Title: UQCC2 – Ubiquinol-cytochrome c reductase complex assembly factor 2 in Bos taurus [Q3SZ13]

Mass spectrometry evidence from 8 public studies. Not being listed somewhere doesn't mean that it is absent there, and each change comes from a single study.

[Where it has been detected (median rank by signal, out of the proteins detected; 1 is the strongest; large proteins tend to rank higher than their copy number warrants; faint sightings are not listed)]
sperm [rank 1200 of 2500 (1 study)]
testis [rank 1700 of 4400 (1 study)]
4-6 cell embryo [rank 1100 of 1600 (1 study)]
embryo [rank 1200 of 1700 (1 study)]
submandibular gland [rank 2000 of 3100 (1 study)]
myoblasts [rank 2700 of 4800 (1 study)]
kidney [rank 3100 of 5200 (1 study)]

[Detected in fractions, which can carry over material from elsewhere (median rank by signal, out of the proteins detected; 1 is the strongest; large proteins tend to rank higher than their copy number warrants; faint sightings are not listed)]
heart, mitochondria [rank 350 of 3500 (1 study)]